Sus scrofa XP_020950929.1 (vesicle-associated membrane protein 3)

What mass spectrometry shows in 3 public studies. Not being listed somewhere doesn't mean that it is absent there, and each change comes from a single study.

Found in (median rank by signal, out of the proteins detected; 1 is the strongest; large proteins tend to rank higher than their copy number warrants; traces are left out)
- muscle satellite cells: #540 of 2700 (1 study)
- skeletal muscle (thigh): #890 of 1700 (1 study)
- heart: #930 of 1700 (1 study)
- skeletal muscle (upper arm): #970 of 1600 (1 study)
- skeletal muscle: #1100 of 1800 (2 studies, 920 to 1300)